## Protein abundance in untreated human MO3.13 oligodendroglial cells (inhibitor experiment control) (1 to 261 of 3135)

MO3.13 is an immortalized human line made by fusing rhabdomyosarcoma cells with adult human oligodendrocytes, used as a model of oligodendrocyte precursors. This sample is whole-cell protein from untreated cultures that served as the reference in an experiment with PKC activation and kinase inhibitors.

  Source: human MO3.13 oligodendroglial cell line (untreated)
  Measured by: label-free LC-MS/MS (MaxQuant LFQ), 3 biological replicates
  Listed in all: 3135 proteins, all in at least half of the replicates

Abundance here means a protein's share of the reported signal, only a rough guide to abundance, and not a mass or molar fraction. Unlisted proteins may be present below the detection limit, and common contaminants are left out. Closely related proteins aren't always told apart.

| gene name | description | abundance (%) |
| --- | --- | --- |
| ACTB | Actin, cytoplasmic 1 | 3.4 |
| VIM | Vimentin | 2.1 |
| EEF1A1/EEF1A1P5 | Elongation factor 1-alpha 1 | 1.8 |
| TUBA1C | Tubulin alpha-1C chain | 1.6 |
| TUBB2B | Tubulin beta-2B chain | 1.5 |
| H4C1 | Histone H4 | 1.5 |
| HSP90AB1 | Heat shock protein HSP 90-beta | 1.4 |
| HSPA8 | Heat shock cognate 71 kDa protein | 1.4 |
| EEF2 | Elongation factor 2 | 1.3 |
| GAPDH | Glyceraldehyde-3-phosphate dehydrogenase | 1.2 |
| PKM | Pyruvate kinase PKM | 1.1 |
| PPIA | Peptidyl-prolyl cis-trans isomerase A | 0.99 |
| HSPD1 | 60 kDa heat shock protein, mitochondrial | 0.89 |
| ENO1 | Alpha-enolase | 0.83 |
| LDHA | L-lactate dehydrogenase A chain | 0.81 |
| PFN1 | Profilin-1 | 0.7 |
| PRKDC | DNA-dependent protein kinase catalytic subunit | 0.58 |
| EIF4A1 | Eukaryotic initiation factor 4A-I | 0.57 |
| HSP90AA1 | Heat shock protein HSP 90-alpha | 0.56 |
| FASN | Fatty acid synthase | 0.56 |
| HNRNPA1/HNRNPA1L2 | Heterogeneous nuclear ribonucleoprotein A1 | 0.52 |
| HSP90B1 | Endoplasmin | 0.49 |
| HNRNPA2B1 | Heterogeneous nuclear ribonucleoproteins A2/B1 | 0.48 |
| NME2 | Nucleoside diphosphate kinase B | 0.46 |
| PRDX1 | Peroxiredoxin-1 | 0.46 |
| EEF1G | Elongation factor 1-gamma | 0.42 |
| DDX5 | Probable ATP-dependent RNA helicase DDX5 | 0.4 |
| TUBB4B | Tubulin beta-4B chain | 0.39 |
| RPL4 | Large ribosomal subunit protein uL4 | 0.38 |
| FSCN1 | Fascin | 0.37 |
| CLTC | Clathrin heavy chain 1 | 0.37 |
| HSPA5 | Endoplasmic reticulum chaperone BiP | 0.37 |
| XRCC6 | X-ray repair cross-complementing protein 6 | 0.37 |
| CFL1 | Cofilin-1 | 0.37 |
| HNRNPK | Heterogeneous nuclear ribonucleoprotein K | 0.37 |
| RPL7 | Large ribosomal subunit protein uL30 | 0.36 |
| TPI1 | Triosephosphate isomerase | 0.36 |
| HNRNPU | Heterogeneous nuclear ribonucleoprotein U | 0.35 |
| ATP5F1B | ATP synthase F(1) complex subunit beta, mitochondrial | 0.35 |
| EIF5A/EIF5AL1 | Eukaryotic translation initiation factor 5A-1 | 0.34 |
| HNRNPD | Heterogeneous nuclear ribonucleoprotein D0 | 0.34 |
| LDHB | L-lactate dehydrogenase B chain | 0.33 |
| NPM1 | Nucleophosmin | 0.32 |
| RACK1 | Small ribosomal subunit protein RACK1 | 0.32 |
| H2BC1 | Histone H2B type 1-A | 0.32 |
| CCT5 | T-complex protein 1 subunit epsilon | 0.31 |
| ALDOA | Fructose-bisphosphate aldolase A | 0.31 |
| FLNC | Filamin-C | 0.31 |
| TUBB | Tubulin beta chain | 0.31 |
| P4HB | Protein disulfide-isomerase | 0.31 |
| RPS4X | Small ribosomal subunit protein eS4, X isoform | 0.3 |
| H2BC13/H2BC14/H2BC15/… | Histone H2B type 1-L | 0.3 |
| CCT3 | T-complex protein 1 subunit gamma | 0.3 |
| HNRNPM | Heterogeneous nuclear ribonucleoprotein M | 0.29 |
| XRCC5 | X-ray repair cross-complementing protein 5 | 0.29 |
| ANXA6 | Annexin A6 | 0.29 |
| SERPINH1 | Serpin H1 | 0.29 |
| FLNA | Filamin-A | 0.29 |
| YWHAZ | 14-3-3 protein zeta/delta | 0.28 |
| KPNB1 | Importin subunit beta-1 | 0.27 |
| PABPC1 | Polyadenylate-binding protein 1 | 0.27 |
| CCT8 | T-complex protein 1 subunit theta | 0.27 |
| CCT6A | T-complex protein 1 subunit zeta | 0.27 |
| ACTC1/ACTA1 | Actin, alpha cardiac muscle 1 | 0.27 |
| TUBA1B | Tubulin alpha-1B chain | 0.27 |
| CCT7 | T-complex protein 1 subunit eta | 0.27 |
| SYNCRIP | Heterogeneous nuclear ribonucleoprotein Q | 0.27 |
| GDI2 | Rab GDP dissociation inhibitor beta | 0.26 |
| DYNC1H1 | Cytoplasmic dynein 1 heavy chain 1 | 0.26 |
| PPIB | Peptidyl-prolyl cis-trans isomerase B | 0.26 |
| HSPH1 | Heat shock protein 105 kDa | 0.26 |
| ACTN1 | Alpha-actinin-1 | 0.25 |
| RAN | GTP-binding nuclear protein Ran | 0.25 |
| VCP | Transitional endoplasmic reticulum ATPase | 0.24 |
| HNRNPC | Heterogeneous nuclear ribonucleoproteins C1/C2 | 0.24 |
| CCT2 | T-complex protein 1 subunit beta | 0.24 |
| CANX | Calnexin | 0.24 |
| RPS8 | Small ribosomal subunit protein eS8 | 0.23 |
| MIF | Macrophage migration inhibitory factor | 0.23 |
| RPSA | Small ribosomal subunit protein uS2 | 0.23 |
| SLC25A6 | ADP/ATP translocase 3 | 0.23 |
| ATP5F1A | ATP synthase F(1) complex subunit alpha, mitochondrial | 0.23 |
| HNRNPH1 | Heterogeneous nuclear ribonucleoprotein H | 0.22 |
| RPS2 | Small ribosomal subunit protein uS5 | 0.22 |
| UBA1 | Ubiquitin-like modifier-activating enzyme 1 | 0.22 |
| DDX39B | Spliceosome RNA helicase DDX39B | 0.22 |
| PNMA5 | Paraneoplastic antigen-like protein 5 | 0.21 |
| HSPE1 | 10 kDa heat shock protein, mitochondrial | 0.21 |
| ANXA1 | Annexin A1 | 0.21 |
| GANAB | Neutral alpha-glucosidase AB | 0.21 |
| HNRNPA3 | Heterogeneous nuclear ribonucleoprotein A3 | 0.21 |
| SPTAN1 | Spectrin alpha chain, non-erythrocytic 1 | 0.21 |
| RPS3A | Small ribosomal subunit protein eS1 | 0.21 |
| MDH2 | Malate dehydrogenase, mitochondrial | 0.21 |
| PDIA3 | Protein disulfide-isomerase A3 | 0.21 |
| TCP1 | T-complex protein 1 subunit alpha | 0.21 |
| MATR3 | Matrin-3 | 0.2 |
| TRIM28 | Transcription intermediary factor 1-beta | 0.2 |
| PRDX6 | Peroxiredoxin-6 | 0.2 |
| PGK1 | Phosphoglycerate kinase 1 | 0.2 |
| PCBP1 | Poly(rC)-binding protein 1 | 0.19 |
| VCL | Vinculin | 0.19 |
| NES | Nestin | 0.19 |
| ATIC | Bifunctional purine biosynthesis protein ATIC | 0.18 |
| HSPA1B/HSPA1A | Heat shock 70 kDa protein 1B | 0.18 |
| CSE1L | Exportin-2 | 0.18 |
| TPT1 | Translationally-controlled tumor protein | 0.18 |
| RPS3 | Small ribosomal subunit protein uS3 | 0.18 |
| DES | Desmin | 0.18 |
| LGALS1 | Galectin-1 | 0.18 |
| DHX9 | ATP-dependent RNA helicase A | 0.18 |
| CCT4 | T-complex protein 1 subunit delta | 0.18 |
| AHCY | Adenosylhomocysteinase | 0.18 |
| ANXA5 | Annexin A5 | 0.17 |
| ILF3 | Interleukin enhancer-binding factor 3 | 0.17 |
| PHB2 | Prohibitin-2 | 0.17 |
| PDIA4 | Protein disulfide-isomerase A4 | 0.17 |
| RPS18 | Small ribosomal subunit protein uS13 | 0.17 |
| EEF1D | Elongation factor 1-delta | 0.17 |
| NONO | Non-POU domain-containing octamer-binding protein | 0.16 |
| HSPB1 | Heat shock protein beta-1 | 0.16 |
| STIP1 | Stress-induced-phosphoprotein 1 | 0.16 |
| SPTBN1 | Spectrin beta chain, non-erythrocytic 1 | 0.16 |
| ANXA2/ANXA2P2 | Annexin A2 | 0.16 |
| DPYSL2 | Dihydropyrimidinase-related protein 2 | 0.16 |
| RPLP0/RPLP0P6 | Large ribosomal subunit protein uL10 | 0.16 |
| H2AZ2/H2AZ1 | Histone H2A.V | 0.16 |
| RPS9 | Small ribosomal subunit protein uS4 | 0.15 |
| PGD | 6-phosphogluconate dehydrogenase, decarboxylating | 0.15 |
| RBBP4 | Histone-binding protein RBBP4 | 0.15 |
| NAP1L1 | Nucleosome assembly protein 1-like 1 | 0.15 |
| LRPPRC | Leucine-rich PPR motif-containing protein, mitochondrial | 0.15 |
| PHB1 | Prohibitin 1 | 0.15 |
| RPL15 | Large ribosomal subunit protein eL15 | 0.15 |
| KPNA2 | Importin subunit alpha-1 | 0.14 |
| RPL14 | Large ribosomal subunit protein eL14 | 0.14 |
| PPP1CA | Serine/threonine-protein phosphatase PP1-alpha catalytic subunit | 0.14 |
| HNRNPAB | Heterogeneous nuclear ribonucleoprotein A/B | 0.14 |
| CALR | Calreticulin | 0.14 |
| PARP1 | Poly [ADP-ribose] polymerase 1 | 0.14 |
| HNRNPL | Heterogeneous nuclear ribonucleoprotein L | 0.14 |
| GLO1 | Lactoylglutathione lyase | 0.14 |
| TKT | Transketolase | 0.14 |
| GPI | Glucose-6-phosphate isomerase | 0.14 |
| PAICS | Bifunctional phosphoribosylaminoimidazole carboxylase/phosphoribosylaminoimidazole succinocarboxamide synthetase | 0.14 |
| ACLY | ATP-citrate synthase | 0.14 |
| RPN1 | Dolichyl-diphosphooligosaccharide--protein glycosyltransferase subunit 1 | 0.14 |
| SND1 | Staphylococcal nuclease domain-containing protein 1 | 0.14 |
| SNRNP200 | U5 small nuclear ribonucleoprotein 200 kDa helicase | 0.13 |
| PRPF8 | Pre-mRNA-processing-splicing factor 8 | 0.13 |
| PTBP1 | Polypyrimidine tract-binding protein 1 | 0.13 |
| CAND1 | Cullin-associated NEDD8-dissociated protein 1 | 0.13 |
| HSPA9 | Stress-70 protein, mitochondrial | 0.13 |
| RPL3 | Large ribosomal subunit protein uL3 | 0.13 |
| RPS15A | Small ribosomal subunit protein uS8 | 0.13 |
| MCM7 | DNA replication licensing factor MCM7 | 0.13 |
| IGF2BP1 | Insulin-like growth factor 2 mRNA-binding protein 1 | 0.13 |
| PFAS | Phosphoribosylformylglycinamidine synthase | 0.13 |
| KHSRP | Far upstream element-binding protein 2 | 0.13 |
| VDAC1 | Non-selective voltage-gated ion channel VDAC1 | 0.13 |
| IMPDH2 | Inosine-5'-monophosphate dehydrogenase 2 | 0.13 |
| RPL6 | Large ribosomal subunit protein eL6 | 0.13 |
| EIF3B | Eukaryotic translation initiation factor 3 subunit B | 0.13 |
| RPS16 | Small ribosomal subunit protein uS9 | 0.13 |
| PCBP2 | Poly(rC)-binding protein 2 | 0.13 |
| RPS27A/UBA52/UBB/… | Ubiquitin-ribosomal protein eS31 fusion protein | 0.12 |
| HSPA4 | Heat shock 70 kDa protein 4 | 0.12 |
| HYOU1 | Hypoxia up-regulated protein 1 | 0.12 |
| PPA1 | Inorganic pyrophosphatase | 0.12 |
| OLA1 | Obg-like ATPase 1 | 0.12 |
| ILF2 | Interleukin enhancer-binding factor 2 | 0.12 |
| SFPQ | Splicing factor, proline- and glutamine-rich | 0.12 |
| RPS12 | Small ribosomal subunit protein eS12 | 0.12 |
| RPL9 | Large ribosomal subunit protein uL6 | 0.12 |
| PTGES3 | Prostaglandin E synthase 3 | 0.11 |
| RPL12 | Large ribosomal subunit protein uL11 | 0.11 |
| EEF1B2 | Elongation factor 1-beta | 0.11 |
| DDX3X/DDX3Y | ATP-dependent RNA helicase DDX3X | 0.11 |
| TARS1 | Threonine--tRNA ligase 1, cytoplasmic | 0.11 |
| RPS13 | Small ribosomal subunit protein uS15 | 0.11 |
| CNN3 | Calponin-3 | 0.11 |
| RPL7A | Large ribosomal subunit protein eL8 | 0.11 |
| PA2G4 | Proliferation-associated protein 2G4 | 0.11 |
| G3BP1 | Ras GTPase-activating protein-binding protein 1 | 0.11 |
| SSB | Lupus La protein | 0.11 |
| AARS1 | Alanine--tRNA ligase, cytoplasmic | 0.11 |
| RPS11 | Small ribosomal subunit protein uS17 | 0.11 |
| RARS1 | Arginine--tRNA ligase, cytoplasmic | 0.11 |
| MAP2K1 | Dual specificity mitogen-activated protein kinase kinase 1 | 0.1 |
| PSMD2 | 26S proteasome non-ATPase regulatory subunit 2 | 0.1 |
| EIF4G1 | Eukaryotic translation initiation factor 4 gamma 1 | 0.1 |
| DDX21 | Nucleolar RNA helicase 2 | 0.1 |
| RPLP1 | Large ribosomal subunit protein P1 | 0.1 |
| RPL18 | Large ribosomal subunit protein eL18 | 0.1 |
| H2AC14/H2AC12/H2AJ/… | Histone H2A type 1-J | 0.1 |
| MCM2 | DNA replication licensing factor MCM2 | 0.1 |
| ARF4 | ADP-ribosylation factor 4 | 0.1 |
| RPL5 | Large ribosomal subunit protein uL18 | 0.1 |
| H3C15 | Histone H3.2 | 0.1 |
| MCM6 | DNA replication licensing factor MCM6 | 0.099 |
| SNRPD1 | Small nuclear ribonucleoprotein Sm D1 | 0.099 |
| RPL10A | Large ribosomal subunit protein uL1 | 0.097 |
| SF3B3 | Splicing factor 3B subunit 3 | 0.097 |
| TUBA1A/TUBA3E | Tubulin alpha-1A chain | 0.097 |
| SHMT2 | Serine hydroxymethyltransferase, mitochondrial | 0.096 |
| GSTP1 | Glutathione S-transferase P | 0.096 |
| RPS7 | Small ribosomal subunit protein eS7 | 0.096 |
| EFTUD2 | 116 kDa U5 small nuclear ribonucleoprotein component | 0.095 |
| GARS1 | Glycine--tRNA ligase | 0.095 |
| GTF2I | General transcription factor II-I | 0.095 |
| SF3B1 | Splicing factor 3B subunit 1 | 0.095 |
| TRIM72 | Tripartite motif-containing protein 72 | 0.094 |
| PGAM1 | Phosphoglycerate mutase 1 | 0.094 |
| PRKCSH | Glucosidase 2 subunit beta | 0.094 |
| TUFM | Elongation factor Tu, mitochondrial | 0.094 |
| ACTN4 | Alpha-actinin-4 | 0.092 |
| HSP90AB2P | Putative heat shock protein HSP 90-beta 2 | 0.092 |
| PSAT1 | Phosphoserine aminotransferase | 0.091 |
| COPB1 | Coatomer subunit beta | 0.091 |
| EIF4A3 | Eukaryotic initiation factor 4A-III | 0.09 |
| CLIC1 | Chloride intracellular channel protein 1 | 0.09 |
| COPA | Coatomer subunit alpha | 0.09 |
| VDAC2 | Non-selective voltage-gated ion channel VDAC2 | 0.09 |
| IPO7 | Importin-7 | 0.09 |
| MCM4 | DNA replication licensing factor MCM4 | 0.089 |
| RPS5 | Small ribosomal subunit protein uS7 | 0.089 |
| MSN | Moesin | 0.089 |
| PPP2R1A | Serine/threonine-protein phosphatase 2A 65 kDa regulatory subunit A alpha isoform | 0.089 |
| KARS1 | Lysine--tRNA ligase | 0.088 |
| HNRNPA0 | Heterogeneous nuclear ribonucleoprotein A0 | 0.088 |
| ACTR3 | Actin-related protein 3 | 0.087 |
| RPL13A/RPL13AP3 | Large ribosomal subunit protein uL13 | 0.087 |
| MAPRE1 | Microtubule-associated protein RP/EB family member 1 | 0.086 |
| PEBP1 | Phosphatidylethanolamine-binding protein 1 | 0.086 |
| LMNA | Prelamin-A/C | 0.085 |
| VARS1 | Valine--tRNA ligase | 0.085 |
| TFRC | Transferrin receptor protein 1 | 0.085 |
| XPO1 | Exportin-1 | 0.085 |
| TSNAX | Translin-associated protein X | 0.085 |
| CAP1 | Adenylyl cyclase-associated protein 1 | 0.085 |
| RPL22 | Large ribosomal subunit protein eL22 | 0.084 |
| LMNB1 | Lamin-B1 | 0.084 |
| RPL23 | Large ribosomal subunit protein uL14 | 0.084 |
| PLEC | Plectin | 0.083 |
| EIF3F | Eukaryotic translation initiation factor 3 subunit F | 0.083 |
| SET/SETSIP | Protein SET | 0.083 |
| NGFR | Tumor necrosis factor receptor superfamily member 16 | 0.082 |
| HMGCS1 | Hydroxymethylglutaryl-CoA synthase, cytoplasmic | 0.081 |
| QARS1 | Glutamine--tRNA ligase | 0.08 |
| NUDC | Nuclear migration protein nudC | 0.08 |
| NPEPPS | Puromycin-sensitive aminopeptidase | 0.08 |
| ESYT2 | Extended synaptotagmin-2 | 0.08 |
| EIF3A | Eukaryotic translation initiation factor 3 subunit A | 0.08 |
| SEPTIN7 | Septin-7 | 0.079 |
| MCM3 | DNA replication licensing factor MCM3 | 0.079 |
| APEX1 | DNA repair nuclease/redox regulator APEX1 | 0.079 |
| PRDX2 | Peroxiredoxin-2 | 0.079 |
| TUBB6 | Tubulin beta-6 chain | 0.078 |
| DUSP4 | Dual specificity protein phosphatase 4 | 0.078 |
| HNRNPDL | Heterogeneous nuclear ribonucleoprotein D-like | 0.078 |
| RPL13 | Large ribosomal subunit protein eL13 | 0.078 |

Beta-actin, vimentin, tubulins, elongation factors, chaperones and glycolytic enzymes dominate, as in most proliferating cell lines. Fascin and filamin-C are prominent, fitting the motile, partly muscle-derived character of this hybrid line.